LPA 18:0

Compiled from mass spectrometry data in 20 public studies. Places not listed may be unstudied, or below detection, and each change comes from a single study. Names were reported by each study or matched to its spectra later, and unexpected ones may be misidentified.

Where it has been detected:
• liver (Mus musculus) [2 studies]
• colon contents (Mus musculus) [2 studies]
• cecal contents (Mus musculus) [2 studies]
• edible part (Glycine max) [1 study]
• tongue (Homo sapiens) [1 study]
• feces (Homo sapiens) [1 study]
• blood plasma (Homo sapiens) [1 study]
• hippocampus (Homo sapiens) [1 study]
• blood (Homo sapiens) [1 study]
• liver (Macaca fascicularis) [1 study]
• blood serum (Macaca fascicularis) [1 study]
• hepatic portal vein serum (Macaca fascicularis) [1 study]
• testis (Mus musculus) [1 study]
• blood serum (Mus musculus) [1 study]
• Neuro2A cells (Mus musculus) [1 study]
• colon mucosa (Mus musculus) [1 study]
• stomach contents (Mus musculus) [1 study]
• proximal small intestine contents (Mus musculus) [1 study]
• mid small intestine contents (Mus musculus) [1 study]
• distal small intestine contents (Mus musculus) [1 study]
• colon (Mus musculus) [1 study]
• bone marrow-derived macrophages (Mus musculus) [1 study]
• blood plasma (Mus musculus) [1 study]
• cultured cells (Mycoplasma mycoides) [1 study]
• cultured cells (Trypanosoma brucei brucei) [1 study]
• feces (microbial community with Homo sapiens) [1 study]

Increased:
• cecal content of cefoperazone-treated adult C57BL/6 mice | 30 h after C. difficile challenge vs before challenge | 2.7× (n=7)
• cultured bloodstream-form Trypanosoma brucei brucei strain 427 cells | MMV689028 (0.5 µM, 5 h) vs DMSO | 5.2× (n=4)
• cultured bloodstream-form Trypanosoma brucei brucei strain 427 cells | MMV689029 (0.5 µM, 5 h) vs DMSO | 4× (n=4)
• mouse Neuro2A Piezo1-knockout cells transiently transfected with a plasmid | TMEM120A expression vs mock vector | 2.8× (n=3)

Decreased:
• bone marrow-derived macrophages from mice | LPS plus IFNγ vs untreated | 4.6× (n=4)
• colon of female mice | Pla2g10 knockout vs wild type, both on high-fat diet | 3.1× (n=15)
• colon of female mice | Pla2g10 knockout vs wild type, co-housed, both on high-fat diet | 2.3× (n=7)
• cultured bloodstream-form Trypanosoma brucei brucei strain 427 cells | MMV688776 (0.5 µM, 5 h) vs DMSO | 2.1× (n=3)
• cultured bloodstream-form Trypanosoma brucei brucei strain 427 cells | MMV688796 (0.5 µM, 5 h) vs DMSO | 2× (n=3)
• cultured bloodstream-form Trypanosoma brucei brucei strain 427 cells | MMV688797 (0.5 µM, 5 h) vs DMSO | 2.1× (n=4)
• cultured bloodstream-form Trypanosoma brucei brucei strain 427 cells | MMV688958 (0.5 µM, 5 h) vs DMSO | 2.1× (n=4)